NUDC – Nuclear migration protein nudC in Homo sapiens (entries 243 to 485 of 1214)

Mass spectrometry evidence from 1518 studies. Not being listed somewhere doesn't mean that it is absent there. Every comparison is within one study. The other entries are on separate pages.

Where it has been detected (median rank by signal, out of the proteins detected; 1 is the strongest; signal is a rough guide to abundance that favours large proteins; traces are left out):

* Merkel cell carcinoma xenograft tumor (Homo sapiens with Mus musculus)	rank 570 of 11000 (1 study)
* IMR-32 cells	rank 310 of 3200 (1 study)
* HFFF2 cells	rank 450 of 6700 (1 study)
* brainstem organoids	rank 300 of 3000 (1 study)
* trophoblast stem cells	rank 400 of 5200 (2 studies, 390 to 410)
* mobilized peripheral blood CD34+ cells	rank 510 of 8300 (1 study)
* Huh7 xenograft tumor (Homo sapiens with Mus musculus)	rank 370 of 4400 (1 study)
* SK-OV-3 cells	rank 350 of 3900 (5 studies, 280 to 790)
* neurons	rank 430 of 5800 (1 study)
* NCI-H2030 cells	rank 420 of 5600 (2 studies, 390 to 450)
* iPSC-derived myoblasts	rank 430 of 5700 (1 study)
* HPB-ALL cells	rank 320 of 3200 (1 study)
* prostate cancer cells	rank 480 of 7100 (3 studies, 450 to 1200)
* WM239A cells	rank 480 of 7200 (1 study)
* iPSC-derived astrocytes (Homo sapiens with JC polyomavirus)	rank 500 of 7600 (1 study)
* NCI-H660 cells	rank 560 of 9500 (1 study)
* DAOY cells	rank 440 of 5900 (2 studies, 400 to 480)
* HSB-2 cells	rank 330 of 3300 (1 study)
* bronchial epithelial cells (Homo sapiens with Severe acute respiratory syndrome coronavirus 2)	rank 420 of 5400 (1 study)
* MIA PaCa-2 cells	rank 420 of 5100 (13 studies, middle half 360 to 520)
* glioma stem cells	rank 490 of 7000 (3 studies, 480 to 830)
* OPM-2 cells	rank 530 of 8100 (1 study)
* MDA-MB-468 cells	rank 440 of 5600 (5 studies, 340 to 740)
* testis	rank 370 of 3900 (2 studies, 100 to 630)
* MOLT-16 cells	rank 340 of 3400 (1 study)
* A375R cells	rank 440 of 5600 (1 study)
* pancreatic stellate cells	rank 300 of 2600 (2 studies, 180 to 430)
* HEK293T cells (Homo sapiens with Severe acute respiratory syndrome coronavirus 2)	rank 430 of 5200 (1 study)
* NCI-H838 cells	rank 340 of 3100 (1 study)
* LN-18 cells	rank 280 of 2300 (1 study)
* A549 cells	rank 470 of 6200 (33 studies, middle half 280 to 680)
* T cells	rank 370 of 3700 (7 studies, 140 to 720)
* HT-29 cells	rank 510 of 7100 (6 studies, 180 to 1400)
* keratinocytes	rank 380 of 4100 (6 studies, 310 to 840)
* A-498 cells	rank 440 of 5300 (2 studies, 370 to 510)
* ACHN cells	rank 350 of 3400 (1 study)
* 293T cells	rank 440 of 5400 (2 studies, 130 to 750)
* H460 cells	rank 420 of 4800 (2 studies, 280 to 560)
* LS180 cells	rank 630 of 11000 (1 study)
* VL-17A cells	rank 480 of 6100 (1 study)
* honeycomb cyst airway	rank 360 of 3500 (1 study)
* gastric cancer cell lines	rank 530 of 7500 (1 study)
* THP-1 cells (Homo sapiens with Semliki Forest virus)	rank 430 of 4900 (1 study)
* CD8+ CAR-T cells	rank 490 of 6400 (1 study)
* NCI-H1975 cells	rank 460 of 5500 (2 studies, 430 to 480)
* LS174T cells	rank 430 of 4700 (2 studies, 420 to 440)
* THP-1 cells	rank 420 of 4400 (19 studies, middle half 340 to 610)
* HEK293T cells (Homo sapiens with Human immunodeficiency virus 1)	rank 180 of 800 (1 study)
* C1R cells	rank 300 of 2200 (1 study)
* NCH82 cells	rank 320 of 2600 (1 study)
* bronchial epithelial cells (Homo sapiens with Severe acute respiratory syndrome-related coronavirus)	rank 470 of 5400 (1 study)
* hTERT RPE-1 cells	rank 540 of 7100 (3 studies, 280 to 1000)
* placenta barrier model	rank 540 of 7000 (1 study)
* BJ-5ta cells	rank 520 of 6400 (1 study)
* enteroids	rank 510 of 6300 (1 study)
* cervical squamous cell carcinoma cells	rank 520 of 6300 (1 study)
* urothelial tumoroids	rank 400 of 3800 (1 study)
* CD4+ CAR-T cells	rank 470 of 5100 (1 study)
* pluripotent stem cell-derived neurons	rank 420 of 4100 (1 study)
* urothelial cells	rank 570 of 7500 (1 study)
* stem cell-derived cerebral organoids	rank 490 of 5600 (1 study)
* metastatic pancreatic ductal adenocarcinoma tumor	rank 550 of 7000 (1 study)
* 2102Ep cells	rank 370 of 3200 (1 study)
* liver sinusoidal endothelial cells	rank 550 of 6800 (1 study)
* neural stem cell spheroids	rank 340 of 2600 (1 study)
* A549 cells (Homo sapiens with Severe acute respiratory syndrome coronavirus 2)	rank 420 of 4100 (4 studies, 260 to 680)
* Ramos cells	rank 450 of 4500 (5 studies, 120 to 600)
* T47D cells	rank 430 of 4300 (8 studies, middle half 390 to 740)
* urothelial cells (Homo sapiens with BK polyomavirus)	rank 580 of 7500 (1 study)
* midbrain organoids	rank 440 of 4400 (2 studies, 370 to 510)
* N/TERT keratinocytes	rank 460 of 4700 (1 study)
* Ishikawa cells	rank 500 of 5400 (2 studies, 330 to 660)
* Ewing sarcoma xenograft tumors (Homo sapiens with Mus musculus)	rank 510 of 5600 (1 study)
* U251 cells	rank 500 of 5400 (3 studies, 330 to 690)
* OE19 cells	rank 390 of 3200 (1 study)
* ML-2 cells	rank 520 of 5800 (1 study)
* 92-1 cells	rank 370 of 2900 (1 study)
* MM.1S cells	rank 520 of 5600 (8 studies, middle half 410 to 740)
* oocytes	rank 300 of 1900 (1 study)
* pericytes	rank 560 of 6500 (1 study)
* Calu-3 cells	rank 600 of 7400 (2 studies, 510 to 690)
* H1792 cells	rank 370 of 2900 (1 study)
* mesangial cells	rank 580 of 6800 (1 study)
* HFE cells	rank 280 of 1700 (1 study)
* frontal lobe	rank 380 of 3000 (1 study)
* SW480 and SW620 cells	rank 420 of 3700 (1 study)
* NCI-H1650 cells	rank 410 of 3300 (1 study)
* Caki-2 cells	rank 320 of 2100 (2 studies, 250 to 400)
* neuroepithelial stem cells	rank 400 of 3200 (1 study)
* activated CD4+ T cells	rank 420 of 3400 (1 study)
* LNCaP cells	rank 500 of 5000 (8 studies, middle half 390 to 660)
* acute myeloid leukemia cells	rank 470 of 4300 (1 study)
* cerebral organoids	rank 520 of 5400 (9 studies, middle half 500 to 600)
* dermal lymphatic endothelial cells	rank 490 of 4600 (1 study)
* cultured breast cell line	rank 600 of 6900 (1 study)
* RD cells	rank 630 of 7700 (2 studies, 510 to 750)
* lymphoblastoid cells	rank 430 of 3600 (2 studies)
* LS1034 cells	rank 640 of 7900 (1 study)
* A549 cells (Homo sapiens with Influenza B virus)	rank 530 of 5300 (1 study)
* OMM2.3 cells	rank 410 of 3300 (1 study)
* QBI-293 cells	rank 610 of 7000 (1 study)
* neuroblastoma cells	rank 290 of 1600 (3 studies, 160 to 350)
* THP-1 macrophages (Homo sapiens with Vaccinia virus)	rank 620 of 7200 (1 study)
* PNT1A cells	rank 540 of 5300 (1 study)
* ARPE-19 cells	rank 600 of 6600 (2 studies, 420 to 770)
* ES-2 cells	rank 520 of 4800 (1 study)
* SW48 cells	rank 430 of 3400 (1 study)
* pancreatic cancer cells	rank 590 of 6300 (3 studies, 290 to 1200)
* HCC38 cells	rank 230 of 960 (1 study)
* HMC3 cells	rank 670 of 8100 (2 studies, 370 to 980)
* breast cell lines	rank 360 of 2300 (1 study)
* podocytes	rank 390 of 2700 (2 studies, 180 to 600)
* 786-O cells	rank 280 of 1400 (2 studies, 180 to 380)
* SK-N-BE(2)-C cells	rank 520 of 4700 (1 study)
* MUTZ-3 cells	rank 490 of 4200 (1 study)
* bronchial epithelial cells	rank 460 of 3700 (3 studies, 340 to 570)
* MOLM-13 cells	rank 530 of 4800 (4 studies, 360 to 980)
* Huh-7 Lunet cells	rank 390 of 2700 (1 study)
* OCI cells	rank 410 of 2900 (1 study)
* cardiac microtissue	rank 440 of 3300 (1 study)
* 22Rv1 cells	rank 540 of 5100 (9 studies, middle half 500 to 640)
* brain endothelial cells	rank 700 of 8500 (1 study)
* hESC-derived organoids	rank 650 of 7200 (1 study)
* SK-N-SH cells (Homo sapiens with Japanese encephalitis virus)	rank 440 of 3200 (1 study)
* Hs 766T cells	rank 380 of 2400 (2 studies, 370 to 390)
* NB1 cells	rank 710 of 8300 (2 studies, 450 to 970)
* liver spheroids	rank 600 of 5900 (1 study)
* MKL-1 cells (Homo sapiens with Merkel cell polyomavirus)	rank 490 of 3900 (1 study)
* synovial membrane	rank 650 of 7000 (1 study)
* colorectal cancer organoids	rank 530 of 4600 (4 studies, 290 to 770)
* induced neurons	rank 600 of 5900 (5 studies, 280 to 820)
* KMS-34 cells	rank 540 of 4700 (1 study)
* WaGa cells (Homo sapiens with Merkel cell polyomavirus)	rank 510 of 4200 (1 study)
* RPE1 cells	rank 440 of 3000 (5 studies, 310 to 620)
* PeTa cells	rank 480 of 3700 (1 study)
* iPSC-derived neurons	rank 660 of 6800 (6 studies, 460 to 1500)
* UPMD2 cells	rank 450 of 3200 (1 study)
* C-33 A cells	rank 300 of 1400 (1 study)
* pancreatic neuroendocrine neoplasm	rank 670 of 7000 (1 study)
* tumor	rank 630 of 6200 (1 study)
* LN-229 cells	rank 360 of 2000 (2 studies, 260 to 460)
* SK-N-BE(2) cells	rank 650 of 6600 (2 studies, 300 to 1000)
* iPS cells	rank 470 of 3400 (5 studies, 360 to 570)
* SK-N-SH cells (Homo sapiens with West Nile virus)	rank 460 of 3200 (1 study)
* OV231 cells	rank 690 of 7200 (1 study)
* HFF-1 cells	rank 560 of 4700 (4 studies, 390 to 990)
* pancreatic ductal adenocarcinoma cells	rank 310 of 1400 (1 study)
* MCF7-TR cells	rank 290 of 1300 (1 study)
* brain microvascular endothelial cells	rank 570 of 4900 (5 studies, 490 to 810)
* Caco-2 cells	rank 550 of 4500 (7 studies, 400 to 1400)
* blood serum	rank 300 of 1300 (1 study)
* ChiPS4 cells	rank 510 of 3900 (1 study)
* umbilical vein endothelial cells	rank 530 of 4100 (6 studies, 270 to 1300)
* NB4 cells	rank 580 of 4900 (2 studies, 270 to 890)
* MDA-MB-231-LM2 cells	rank 620 of 5600 (1 study)
* diffuse intrinsic pontine glioma cells	rank 420 of 2600 (1 study)
* dermal fibroblasts	rank 610 of 5300 (10 studies, middle half 420 to 940)
* AML cells	rank 640 of 5800 (4 studies, 140 to 1400)
* SNU-387 cells	rank 660 of 6300 (2 studies, 530 to 800)
* LUHMES cells	rank 580 of 4700 (2 studies, 500 to 660)
* UM-UC-3 cells	rank 540 of 4100 (2 studies, 200 to 880)
* MCF7 cells	rank 540 of 4200 (37 studies, middle half 450 to 770)
* HaCaT cells	rank 420 of 2500 (9 studies, middle half 350 to 610)
* glioblastoma cells	rank 600 of 5000 (6 studies, 260 to 1900)
* pancreatic cancer cell lines	rank 500 of 3500 (1 study)
* brain organoids (Homo sapiens with Oropouche virus)	rank 620 of 5200 (1 study)
* iPSC-derived midbrain dopaminergic neurons	rank 700 of 6800 (2 studies, 490 to 910)
* iPSC-derived cardioids	rank 580 of 4600 (1 study)
* HEK293T cells (Homo sapiens with Human immunodeficiency virus 2)	rank 240 of 820 (1 study)
* blastocyst	rank 650 of 5800 (1 study)
* SK-N-SH cells	rank 500 of 3300 (1 study)
* cortical organoids	rank 600 of 4800 (5 studies, 330 to 750)
* HGEK-16 gingival keratinocytes (Homo sapiens with Aggregatibacter actinomycetemcomitans)	rank 500 of 3300 (1 study)
* foreskin fibroblasts	rank 470 of 3000 (3 studies, 420 to 780)
* HFF-1 cells (Homo sapiens with Human betaherpesvirus 5)	rank 610 of 5100 (1 study)
* coronary artery endothelial cells	rank 540 of 3900 (4 studies, 530 to 1100)
* BT-20 cells	rank 680 of 6000 (2 studies, 450 to 910)
* peripheral blood mononuclear cells	rank 680 of 5900 (5 studies, 390 to 1800)
* cartilage chondrocytes	rank 490 of 3100 (1 study)
* THP-1 macrophages	rank 560 of 4000 (10 studies, middle half 460 to 700)
* KGN cells	rank 570 of 4100 (3 studies, 550 to 920)
* C3A cells	rank 520 of 3400 (1 study)
* WM-266-4 cells	rank 440 of 2500 (1 study)
* AsPC-1 cells	rank 560 of 4000 (3 studies, 500 to 630)
* aortic endothelial cells	rank 700 of 6100 (2 studies, 560 to 850)
* DU145 cells	rank 710 of 6200 (2 studies, 310 to 1100)
* HFFF-TERT fibroblasts (Homo sapiens with human cytomegalovirus)	rank 680 of 5800 (1 study)
* NCI-H292 cells	rank 700 of 6000 (1 study)
* MKN cells	rank 430 of 2200 (1 study)
* DKFZ-BT40 cells	rank 680 of 5600 (1 study)
* osteoblasts	rank 760 of 7100 (1 study)
* endothelial cells	rank 600 of 4300 (1 study)
* Huh7 cells (Homo sapiens with Zika virus)	rank 390 of 1800 (1 study)
* H9 embryonic stem cells	rank 620 of 4600 (1 study)
* Capan-2 cells	rank 450 of 2400 (3 studies, 410 to 720)
* SU-DIPGXIII cells	rank 470 of 2600 (1 study)
* BE(2)-C cells	rank 680 of 5400 (2 studies, 660 to 700)
* bone marrow plasma cells	rank 650 of 4900 (2 studies, 440 to 860)
* prostate tumor orthograft (Homo sapiens with Mus musculus)	rank 500 of 3000 (1 study)
* WPMY-1 cells	rank 520 of 3100 (1 study)
* HCC1937 cells	rank 600 of 4100 (1 study)
* kidney tubules	rank 660 of 5000 (1 study)
* MO3.13 cells	rank 400 of 1800 (4 studies, 330 to 420)
* induced regulatory T cells	rank 560 of 3500 (1 study)
* iPSC-derived cortical neurons	rank 700 of 5500 (2 studies)
* endothelial colony forming cells	rank 870 of 8300 (1 study)
* granulosa cells	rank 610 of 4000 (4 studies, 420 to 990)
* bone marrow leukemic blasts	rank 450 of 2200 (1 study)
* H226 cells	rank 540 of 3100 (1 study)
* C-28/I2 cells	rank 600 of 3800 (1 study)
* ovarian tumor	rank 830 of 7300 (3 studies, 780 to 1200)
* SCaBER cells	rank 710 of 5400 (1 study)
* SUIT-2 cells	rank 460 of 2300 (2 studies, 420 to 510)
* RMG-1 cells	rank 490 of 2500 (1 study)
* kidney endothelial cells	rank 900 of 8500 (1 study)
* HFF-1 cells (Homo sapiens with Monkeypox virus)	rank 540 of 3000 (1 study)
* H1975 cells	rank 540 of 3000 (1 study)
* Huh7 cells (Homo sapiens with Poliovirus)	rank 410 of 1800 (1 study)
* BT-474 cells	rank 750 of 5800 (4 studies, 300 to 1200)
* NUGC cells	rank 460 of 2200 (1 study)
* Burkitt lymphoma tumor	rank 680 of 4900 (1 study)
* HGEK-16 gingival keratinocytes (Homo sapiens with Aggregatibacter aphrophilus)	rank 560 of 3300 (1 study)
* low-grade serous ovarian carcinoma cell lines	rank 730 of 5500 (1 study)
* TIG-3 cells	rank 800 of 6700 (1 study)
* lung airway cells	rank 380 of 1500 (1 study)
* CD34+ hematopoietic stem/progenitor cells	rank 820 of 7000 (1 study)
* UPMM3 cells	rank 560 of 3200 (1 study)
* hTERT-BJ-5ta fibroblasts	rank 480 of 2300 (1 study)
* SNU-475 cells	rank 320 of 1000 (1 study)
* A549 cells (Homo sapiens with Human adenovirus C serotype 5)	rank 750 of 5600 (1 study)
* bone marrow stromal cells	rank 530 of 2800 (2 studies, 330 to 730)
* retinal pigment epithelium	rank 850 of 7100 (1 study)
* Huh1 cells	rank 770 of 5900 (2 studies, 610 to 920)
* lentoid bodies	rank 940 of 8700 (1 study)
* dental pulp stem cells	rank 660 of 4400 (1 study)
* low-density neutrophils	rank 580 of 3200 (1 study)
* HD-MB03 cells	rank 670 of 4300 (2 studies, 580 to 750)
* astrocytes (Homo sapiens with Severe acute respiratory syndrome coronavirus 2)	rank 760 of 5600 (1 study)
* testicular peritubular cells	rank 520 of 2600 (2 studies, 490 to 550)
* lung endothelial cells	rank 940 of 8500 (1 study)
* naive B cells	rank 590 of 3300 (2 studies, 460 to 720)
* limbal epithelial stem cells	rank 660 of 4100 (1 study)
* OVCAR-3 cells	rank 880 of 7300 (3 studies, 540 to 890)